Title: Pcdhgb5 Protocadherin gamma B5, Mus musculus [Q91XX5]

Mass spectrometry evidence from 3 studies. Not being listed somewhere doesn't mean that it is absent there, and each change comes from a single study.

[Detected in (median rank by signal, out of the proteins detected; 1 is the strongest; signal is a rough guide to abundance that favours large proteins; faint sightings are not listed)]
- cerebrospinal fluid [rank 1500 of 2200 (1 study)]
- cultured hippocampal neurons [rank 3000 of 4400 (1 study)]

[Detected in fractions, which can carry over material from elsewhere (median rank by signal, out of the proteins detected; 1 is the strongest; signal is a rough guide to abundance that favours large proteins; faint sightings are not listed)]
- B16-F10 cells, extracellular vesicles [rank 190 of 1300 (1 study)]